## ENT2, Epsin-2 in Saccharomyces cerevisiae [Q05785]

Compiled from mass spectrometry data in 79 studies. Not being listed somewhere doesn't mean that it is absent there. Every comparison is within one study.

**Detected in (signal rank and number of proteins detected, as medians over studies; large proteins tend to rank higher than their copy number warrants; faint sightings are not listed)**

* meiotic cells	rank 970 of 2600 (1 study)
* cultured cells	rank 1200 of 3300 (70 studies, middle half 1100 to 1500)
* colonies	rank 1100 of 2500 (1 study)

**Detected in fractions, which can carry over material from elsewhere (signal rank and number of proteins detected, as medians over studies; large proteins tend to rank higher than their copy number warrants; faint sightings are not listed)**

* cultured cells, crude membranes	rank 800 of 3500 (1 study)
* cultured cells, soluble fraction	rank 790 of 2700 (1 study)

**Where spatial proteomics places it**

* actin-associated	yeast cells
* actin cytoskeleton	yeast cells

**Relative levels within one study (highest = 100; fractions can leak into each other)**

* fractions of cultured cells: whole 100, crude membranes 96, ER membranes, Rtn1 immunoisolation 92, carbonate-washed membranes 23
* fractions of cultured cells: 30 kDa filter retentate 100, 50 kDa filter retentate 48, 100 kDa filter retentate 30

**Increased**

* nitrogen limitation (C/N 30) vs carbon limitation, in Saccharomyces cerevisiae chemostat cultures at dilution rate 0.2 per hour: 1.3× (n=2)
* nitrogen limitation (C/N 50) vs carbon limitation, in Saccharomyces cerevisiae chemostat cultures at dilution rate 0.2 per hour: 1.4× (n=2)
* 37 °C for 60 min vs 25 °C, Hsf1-depleted Msn2/4-deleted cells, in Saccharomyces cerevisiae cells: 2.2× (n=3)
* desiccated and rehydrated soluble fraction vs total lysate, in clarified lysate of Saccharomyces cerevisiae BY4742 cells from log-phase culture: 1.9× (n=3)

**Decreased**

* tif51A-3 eIF5A mutant vs wild-type, both at 25°C, in Saccharomyces cerevisiae BY4741 cells grown in YPD: 2.1× (n=3)
* oleate vs glucose as carbon source, in whole cells of Saccharomyces cerevisiae strain BY4741: 1.5× (n=4)

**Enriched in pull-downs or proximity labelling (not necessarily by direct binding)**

* eGFP-Atg8 pull-down (wild-type Ede1) vs untagged control, in anti-GFP pull-downs from rapamycin-treated Saccharomyces cerevisiae cells: quantified only in Atg8 with Ede1 (n=4)
* eGFP-Atg8 pull-down vs untagged control, in anti-GFP pull-downs from rapamycin-treated Saccharomyces cerevisiae cells: 3.8× (n=4)
* Tpk1-TurboID pull-down vs wild type without TurboID, in streptavidin pull-downs from Saccharomyces cerevisiae cells: 2.5× (n=2)
* Tpk2-TurboID pull-down vs wild type without TurboID, in streptavidin pull-downs from Saccharomyces cerevisiae cells: 6.3× (n=2)

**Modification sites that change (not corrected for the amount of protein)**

* S167 phosphorylation (Q05785): 8 days of starvation vs exponential growth, both untreated, in Saccharomyces cerevisiae cells grown in SD medium: 1.6× higher (n=3)
* S173 phosphorylation (Q05785): nitrogen starvation vs exponential growth, wild type, in Saccharomyces cerevisiae wild-type cells grown in synthetic dextrose complete medium: 1.8× higher (n=6)
* S173 phosphorylation (Q05785): starvation vs exponential growth, in Saccharomyces cerevisiae BY4741 cells: 2.2× higher (n=2)
* S187 phosphorylation (Q05785): starvation vs exponential growth, in Saccharomyces cerevisiae BY4741 cells: 2.4× higher (n=2)
* S434 phosphorylation (Q05785): starvation vs exponential growth, in Saccharomyces cerevisiae BY4741 cells: 2.8× higher (n=2)
* T190 phosphorylation (Q05785): rapamycin for 1 h vs untreated, in npr1 deletion cells, in Saccharomyces cerevisiae cells grown in synthetic dextrose complete medium: 1.7× higher (n=3)
* T33 phosphorylation (Q05785): 8 days of starvation vs exponential growth, both untreated, in Saccharomyces cerevisiae cells grown in SD medium: quantified only in day 8 untreated (n=3)
* T430 phosphorylation (Q05785): starvation vs exponential growth, in Saccharomyces cerevisiae BY4741 cells: 2.5× higher (n=2)
* T450 phosphorylation (Q05785): starvation vs exponential growth, in Saccharomyces cerevisiae BY4741 cells: 5.9× higher (n=2)
* T468 phosphorylation (Q05785): starvation vs exponential growth, in Saccharomyces cerevisiae BY4741 cells: 5.8× higher (n=2)
* T470 phosphorylation (Q05785): starvation vs exponential growth, in Saccharomyces cerevisiae BY4741 cells: 8.3× higher (n=2)
* T479 phosphorylation (Q05785): 8 days of starvation vs exponential growth, both untreated, in Saccharomyces cerevisiae cells grown in SD medium: 2.6× higher (n=3)
* T479 phosphorylation (Q05785): starvation vs exponential growth, in Saccharomyces cerevisiae BY4741 cells: 7.7× higher (n=2)